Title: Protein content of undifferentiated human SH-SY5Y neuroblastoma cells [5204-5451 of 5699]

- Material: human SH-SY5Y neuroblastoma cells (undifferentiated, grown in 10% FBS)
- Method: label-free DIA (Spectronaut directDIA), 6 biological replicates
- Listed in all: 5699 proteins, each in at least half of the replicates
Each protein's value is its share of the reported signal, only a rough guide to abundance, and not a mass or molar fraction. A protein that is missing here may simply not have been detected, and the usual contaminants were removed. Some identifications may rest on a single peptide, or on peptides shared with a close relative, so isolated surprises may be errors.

Rank	Symbol	Protein name	Abundance (ppm)
5204	HEMK2	Methyltransferase HEMK2	4.8
5205	PPIL4	Peptidyl-prolyl cis-trans isomerase-like 4	4.8
5206	LMBRD2	G-protein coupled receptor-associated protein LMBRD2	4.8
5207	NCAM2	Neural cell adhesion molecule 2	4.8
5208	COL18A1	Collagen alpha-1(XVIII) chain	4.8
5209	PDIA5	Protein disulfide-isomerase A5	4.8
5210	GABPB1	GA-binding protein subunit beta-1	4.8
5211	MECP2	Methyl-CpG-binding protein 2	4.8
5212	TMEM43	Transmembrane protein 43	4.8
5213	MAN1A2	Mannosyl-oligosaccharide 1,2-alpha-mannosidase IB	4.8
5214	CLCN3	H(+)/Cl(-) exchange transporter 3	4.7
5215	SEMA3C	Semaphorin-3C	4.7
5216	CC2D1A	Coiled-coil and C2 domain-containing protein 1A	4.7
5217	TAF4	Transcription initiation factor TFIID subunit 4	4.7
5218	STAT2	Signal transducer and activator of transcription 2	4.7
5219	DCUN1D3	DCN1-like protein 3	4.7
5220	PGS1	CDP-diacylglycerol--glycerol-3-phosphate 3-phosphatidyltransferase, mitochondrial	4.7
5221	NSMCE2	E3 SUMO-protein ligase NSE2	4.7
5222	SCARF2	Scavenger receptor class F member 2	4.7
5223	GOLT1B	Vesicle transport protein GOT1B	4.7
5224	TMEM160	Transmembrane protein 160	4.7
5225	ZNF592	Zinc finger protein 592	4.7
5226	UPF2	Regulator of nonsense transcripts 2	4.6
5227	SLC18A3	Vesicular acetylcholine transporter	4.6
5228	PGAP4	GPI-N-acetylgalactosamine transferase PGAP4	4.6
5229	KIF18B	Kinesin-like protein KIF18B	4.6
5230	BEND3	BEN domain-containing protein 3	4.6
5231	TCEAL1	Transcription elongation factor A protein-like 1	4.6
5232	OSBPL8	Oxysterol-binding protein-related protein 8	4.6
5233	SBNO1	Protein strawberry notch homolog 1	4.6
5234	CAMK4	Calcium/calmodulin-dependent protein kinase type IV	4.6
5235	FBLIM1	Filamin-binding LIM protein 1	4.6
5236	SEC14L1	SEC14-like protein 1	4.6
5237	VLDLR	Very low-density lipoprotein receptor	4.5
5238	C6orf47	Uncharacterized protein C6orf47	4.5
5239	PI4KA	Phosphatidylinositol 4-kinase alpha	4.5
5240	SH3BP5L	SH3 domain-binding protein 5-like	4.5
5241	TMEM35A	Novel acetylcholine receptor chaperone	4.5
5242	ISCA1	Iron-sulfur cluster assembly 1 homolog, mitochondrial	4.5
5243	ARL6IP6	ADP-ribosylation factor-like protein 6-interacting protein 6	4.5
5244	DAB2IP	Disabled homolog 2-interacting protein	4.5
5245	DIP2C	Disco-interacting protein 2 homolog C	4.5
5246	RAI1	Retinoic acid-induced protein 1	4.5
5247	OSTM1	Osteopetrosis-associated transmembrane protein 1	4.5
5248	IFI30	Gamma-interferon-inducible lysosomal thiol reductase	4.5
5249	CAMSAP2	Calmodulin-regulated spectrin-associated protein 2	4.5
5250	TRAPPC5	Trafficking protein particle complex subunit 5	4.5
5251	ESRRG	Estrogen-related receptor gamma	4.4
5252	CLVS1	Clavesin-1	4.4
5253	GPATCH2	G patch domain-containing protein 2	4.4
5254	POMGNT1	Protein O-linked-mannose beta-1,2-N-acetylglucosaminyltransferase 1	4.4
5255	DHX29	ATP-dependent RNA helicase DHX29	4.4
5256	RPL22L1	Ribosomal protein eL22-like	4.4
5257	SLC38A2	Sodium-coupled neutral amino acid symporter 2	4.4
5258	IGFBP4	Insulin-like growth factor-binding protein 4	4.4
5259	DOCK6	Dedicator of cytokinesis protein 6	4.4
5260	ANKLE2	Ankyrin repeat and LEM domain-containing protein 2	4.4
5261	NR2C2AP	Nuclear receptor 2C2-associated protein	4.4
5262	VGLL4	Transcription cofactor vestigial-like protein 4	4.4
5263	KDSR	3-ketodihydrosphingosine reductase	4.4
5264	DIXDC1	Dixin	4.4
5265	CYB5R4	Cytochrome b5 reductase 4	4.4
5266	SLC27A4	Long-chain fatty acid transport protein 4	4.4
5267	KANK2	KN motif and ankyrin repeat domain-containing protein 2	4.4
5268	EZH2	Histone-lysine N-methyltransferase EZH2	4.4
5269	OPTN	Optineurin	4.3
5270	IFT140	Intraflagellar transport protein 140 homolog	4.3
5271	ZFP91	E3 ubiquitin-protein ligase ZFP91	4.3
5272	KNL1	Outer kinetochore KNL1 complex subunit KNL1	4.3
5273	EMSY	BRCA2-interacting transcriptional repressor EMSY	4.3
5274	SDHD	Succinate dehydrogenase [ubiquinone] cytochrome b small subunit, mitochondrial	4.3
5275	KIAA1191	Putative monooxygenase p33MONOX	4.3
5276	BCL2	Apoptosis regulator Bcl-2	4.3
5277	AGTPBP1	Cytosolic carboxypeptidase 1	4.3
5278	ZFP36L2	mRNA decay activator protein ZFP36L2	4.3
5279	CBR3	Carbonyl reductase [NADPH] 3	4.3
5280	EP400	E1A-binding protein p400	4.3
5281	NAV2	Neuron navigator 2	4.3
5282	MEF2C	Myocyte-specific enhancer factor 2C	4.3
5283	DSCC1	Sister chromatid cohesion protein DCC1	4.3
5284	KCMF1	E3 ubiquitin-protein ligase KCMF1	4.3
5285	CAMSAP3	Calmodulin-regulated spectrin-associated protein 3	4.3
5286	GEMIN8	Gem-associated protein 8	4.3
5287	TMEM63B	Mechanosensitive cation channel TMEM63B	4.3
5288	GMIP	GEM-interacting protein	4.2
5289	DAGLB	Diacylglycerol lipase-beta	4.2
5290	SLIT1	Slit homolog 1 protein	4.2
5291	DHX40	Probable ATP-dependent RNA helicase DHX40	4.2
5292	PANX1	Pannexin-1	4.2
5293	TXN2	Thioredoxin, mitochondrial	4.2
5294	CENPK	Centromere protein K	4.2
5295	DICER1	Endoribonuclease Dicer	4.2
5296	RAB27B	Ras-related protein Rab-27B	4.2
5297	TFPI2	Tissue factor pathway inhibitor 2	4.2
5298	PRR3	Proline-rich protein 3	4.2
5299	TRAPPC8	Trafficking protein particle complex subunit 8	4.1
5300	NIBAN1	Protein Niban 1	4.1
5301	DGKA	Diacylglycerol kinase alpha	4.1
5302	DENND1A	DENN domain-containing protein 1A	4.1
5303	KIF14	Kinesin-like protein KIF14	4.1
5304	CEP250	Centrosome-associated protein CEP250	4.1
5305	ELFN1	Protein ELFN1	4.1
5306	TCEA2	Transcription elongation factor A protein 2	4.1
5307	FOXO3	Forkhead box protein O3	4.1
5308	FAHD2B/FAHD2A	Oxaloacetate tautomerase FAHD2B, mitochondrial	4
5309	SYNJ2BP	Synaptojanin-2-binding protein	4
5310	SACS	Sacsin	4
5311	TMEM102	Transmembrane protein 102	4
5312	B4GALNT1	Beta-1,4 N-acetylgalactosaminyltransferase 1	4
5313	PISD	Phosphatidylserine decarboxylase proenzyme, mitochondrial	4
5314	YOD1	Ubiquitin thioesterase OTU1	4
5315	TRUB2	Pseudouridylate synthase TRUB2, mitochondrial	4
5316	SBF2	Myotubularin-related protein 13	4
5317	SENP1	Sentrin-specific protease 1	3.9
5318	FNDC3A	Fibronectin type-III domain-containing protein 3A	3.9
5319	F13A1	Coagulation factor XIII A chain	3.9
5320	PJA2	E3 ubiquitin-protein ligase Praja-2	3.9
5321	FUNDC2	FUN14 domain-containing protein 2	3.9
5322	SLC35E1	Solute carrier family 35 member E1	3.9
5323	BRI3BP	BRI3-binding protein	3.9
5324	PSME4	Proteasome activator complex subunit 4	3.9
5325	NFKBIE	NF-kappa-B inhibitor epsilon	3.9
5326	KANSL3	KAT8 regulatory NSL complex subunit 3	3.9
5327	ARSK	Arylsulfatase K	3.9
5328	ANPEP	Aminopeptidase N	3.8
5329	USP32	Ubiquitin carboxyl-terminal hydrolase 32	3.8
5330	CCDC92	Coiled-coil domain-containing protein 92	3.8
5331	PNPLA6	Patatin-like phospholipase domain-containing protein 6	3.8
5332	CRISPLD1	Cysteine-rich secretory protein LCCL domain-containing 1	3.8
5333	GTPBP2	GTP-binding protein 2	3.8
5334	PRRC2B	Protein PRRC2B	3.8
5335	PIBF1	Progesterone-induced-blocking factor 1	3.7
5336	RAB6C	Ras-related protein Rab-6C	3.7
5337	TMEM205	Transmembrane protein 205	3.7
5338	NQO2	Ribosyldihydronicotinamide dehydrogenase [quinone]	3.7
5339	DEGS1	Sphingolipid delta(4)-desaturase DES1	3.7
5340	STX18	Syntaxin-18	3.7
5341	SKA3	Spindle and kinetochore-associated protein 3	3.7
5342	MEAK7	MTOR-associated protein MEAK7	3.7
5343	ADA	Adenosine deaminase	3.7
5344	TMCO1	Calcium load-activated calcium channel	3.7
5345	XRN1	5'-3' exoribonuclease 1	3.7
5346	SERPINI1	Neuroserpin	3.7
5347	R3HDM1	R3H domain-containing protein 1	3.7
5348	LEPROTL1	Leptin receptor overlapping transcript-like 1	3.7
5349	COMT	Catechol O-methyltransferase	3.7
5350	CWF19L2	CWF19-like protein 2	3.7
5351	CNTNAP5	Contactin-associated protein-like 5	3.7
5352	CDYL	Chromodomain Y-like protein	3.7
5353	GTF2H4	General transcription factor IIH subunit 4	3.6
5354	GOLGA1	Golgin subfamily A member 1	3.6
5355	TBPL1	TATA box-binding protein-like 1	3.6
5356	CDK12	Cyclin-dependent kinase 12	3.6
5357	OBSL1	Obscurin-like protein 1	3.6
5358	TBC1D10B	TBC1 domain family member 10B	3.6
5359	COA1	Cytochrome c oxidase assembly factor 1 homolog	3.6
5360	UBE2J1	Ubiquitin-conjugating enzyme E2 J1	3.6
5361	ZNF618	Zinc finger protein 618	3.6
5362	CEBPZOS	Protein CEBPZOS	3.6
5363	TGFB1I1	Transforming growth factor beta-1-induced transcript 1 protein	3.6
5364	ACAP2	Arf-GAP with coiled-coil, ANK repeat and PH domain-containing protein 2	3.6
5365	POLR3E	DNA-directed RNA polymerase III subunit RPC5	3.6
5366	SS18L1	Calcium-responsive transactivator	3.6
5367	MYT1	Myelin transcription factor 1	3.6
5368	ECEL1	Endothelin-converting enzyme-like 1	3.6
5369	MYCBP2	E3 ubiquitin-protein ligase MYCBP2	3.6
5370	CDH11	Cadherin-11	3.6
5371	WASF3	Actin-binding protein WASF3	3.6
5372	DOCK4	Dedicator of cytokinesis protein 4	3.5
5373	DDX28	Probable ATP-dependent RNA helicase DDX28	3.5
5374	C3orf38	Uncharacterized protein C3orf38	3.5
5375	SERPING1	Plasma protease C1 inhibitor	3.5
5376	TBC1D16	TBC1 domain family member 16	3.5
5377	GCAT	2-amino-3-ketobutyrate coenzyme A ligase, mitochondrial	3.5
5378	PTPRE	Receptor-type tyrosine-protein phosphatase epsilon	3.5
5379	ZFTRAF1	Zinc finger TRAF-type-containing protein 1	3.5
5380	DROSHA	Ribonuclease 3	3.5
5381	TAF1C	TATA box-binding protein-associated factor RNA polymerase I subunit C	3.5
5382	PLXNB1	Plexin-B1	3.4
5383	PIK3CA	Phosphatidylinositol 4,5-bisphosphate 3-kinase catalytic subunit alpha isoform	3.4
5384	PTPRF	Receptor-type tyrosine-protein phosphatase F	3.4
5385	TTC38	Tetratricopeptide repeat protein 38	3.4
5386	LRIF1	Ligand-dependent nuclear receptor-interacting factor 1	3.4
5387	AP4M1	AP-4 complex subunit mu-1	3.4
5388	WARS2	Tryptophan--tRNA ligase, mitochondrial	3.4
5389	APTX	Aprataxin	3.4
5390	NFYA	Nuclear transcription factor Y subunit alpha	3.4
5391	TSPAN7	Tetraspanin-7	3.4
5392	TRMU	Mitochondrial tRNA-specific 2-thiouridylase 1	3.4
5393	IFIT5	Interferon-induced protein with tetratricopeptide repeats 5	3.4
5394	RAB8B	Ras-related protein Rab-8B	3.4
5395	IDS	Iduronate 2-sulfatase	3.3
5396	CCNL1	Cyclin-L1	3.3
5397	PPP3CC	Serine/threonine-protein phosphatase 2B catalytic subunit gamma isoform	3.3
5398	YME1L1	ATP-dependent zinc metalloprotease YME1L1	3.3
5399	SEL1L	Protein sel-1 homolog 1	3.3
5400	C1orf50	Uncharacterized protein C1orf50	3.3
5401	GNA14	Guanine nucleotide-binding protein subunit alpha-14	3.3
5402	OSBPL2	Oxysterol-binding protein-related protein 2	3.2
5403	CALB1	Calbindin	3.2
5404	CHKB	Choline/ethanolamine kinase	3.2
5405	B4GALT4	Beta-1,4-galactosyltransferase 4	3.2
5406	CLCN6	H(+)/Cl(-) exchange transporter 6	3.2
5407	HDAC9	Histone deacetylase	3.2
5408	PARD3	Partitioning defective 3 homolog	3.2
5409	MPPED2	Metallophosphoesterase MPPED2	3.2
5410	SMIM1	Small integral membrane protein 1	3.2
5411	EFNB2	Ephrin-B2	3.2
5412	EPHB4	Ephrin type-B receptor 4	3.2
5413	ABCD2	ATP-binding cassette sub-family D member 2	3.2
5414	MTFR2	Mitochondrial fission regulator 2	3.2
5415	RMI1	RecQ-mediated genome instability protein 1	3.2
5416	VAMP4	Vesicle-associated membrane protein 4	3.2
5417	CCNA2	Cyclin-A2	3.1
5418	CTSH	Pro-cathepsin H	3.1
5419	INTS12	Integrator complex subunit 12	3.1
5420	NOM1	Nucleolar MIF4G domain-containing protein 1	3.1
5421	NRM	Nurim	3.1
5422	NR2F6	Nuclear receptor subfamily 2 group F member 6	3.1
5423	APOL2	Apolipoprotein L2	3.1
5424	MAEA	E3 ubiquitin-protein transferase MAEA	3.1
5425	NCKIPSD	NCK-interacting protein with SH3 domain	3
5426	RXRB	Retinoic acid receptor RXR-beta	3
5427	LITAF	Lipopolysaccharide-induced tumor necrosis factor-alpha factor	3
5428	HTRA1	Serine protease HTRA1	3
5429	TANC2	Protein TANC2	3
5430	XPO6	Exportin-6	3
5431	NOVA1	RNA-binding protein Nova-1	3
5432	RAP2C	Ras-related protein Rap-2c	3
5433	TIMM17A	Mitochondrial import inner membrane translocase subunit Tim17-A	2.9
5434	PLEKHA8	Pleckstrin homology domain-containing family A member 8	2.9
5435	MTFMT	Methionyl-tRNA formyltransferase, mitochondrial	2.9
5436	PAXX	Protein PAXX	2.9
5437	HNRNPA1L3	Heterogeneous nuclear ribonucleoprotein A1-like 3	2.9
5438	ITM2B	Integral membrane protein 2B	2.9
5439	TLK2	Serine/threonine-protein kinase tousled-like 2	2.9
5440	SUZ12	Polycomb protein SUZ12	2.9
5441	NUDT8	Mitochondrial coenzyme A diphosphatase NUDT8	2.9
5442	ATP6V1G2	V-type proton ATPase subunit G 2	2.9
5443	TIMELESS	Protein timeless homolog	2.9
5444	GOSR1	Golgi SNAP receptor complex member 1	2.8
5445	NFASC	Neurofascin	2.8
5446	ZEB1	Zinc finger E-box-binding homeobox 1	2.8
5447	BAZ1A	Bromodomain adjacent to zinc finger domain protein 1A	2.8
5448	PTRH1	Peptidyl-tRNA hydrolase	2.8
5449	PSEN2	Presenilin-2	2.8
5450	NCOA6	Nuclear receptor coactivator 6	2.8
5451	PDGFRA	Platelet-derived growth factor receptor alpha	2.8